## TAR DNA-binding protein 43 (TARDBP), Gallus gallus

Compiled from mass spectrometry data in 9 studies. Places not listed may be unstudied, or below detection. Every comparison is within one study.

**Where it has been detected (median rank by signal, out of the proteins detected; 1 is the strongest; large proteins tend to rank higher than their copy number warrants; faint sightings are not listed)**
* chondrogenic micromass culture	no. 650 of 5900 (1 study)
* midbrain	no. 740 of 5800 (1 study)
* DT40 cells	no. 1100 of 5100 (2 studies, 830 to 1300)
* brain	no. 1200 of 6300 (1 study)
* bursa of Fabricius (Gallus gallus with Reticuloendotheliosis virus)	no. 1300 of 5600 (1 study)
* DF-1 cells	no. 1200 of 2800 (1 study)
* DF-1 cells (Gallus gallus with Infectious bursal disease virus)	no. 1300 of 2900 (1 study)
* liver	no. 2200 of 5300 (1 study)

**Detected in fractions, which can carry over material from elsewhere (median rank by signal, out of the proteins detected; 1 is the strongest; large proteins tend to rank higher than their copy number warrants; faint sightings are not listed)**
* DT40 cells, chromatin	no. 410 of 4200 (1 study)

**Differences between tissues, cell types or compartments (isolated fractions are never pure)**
* migrasomes (collagen) vs cell body — Gallus gallus embryo cells — 2.3× lower (n=3)
* migrasomes (trypsin) vs cell body — Gallus gallus embryo cells — 2.3× lower (n=2)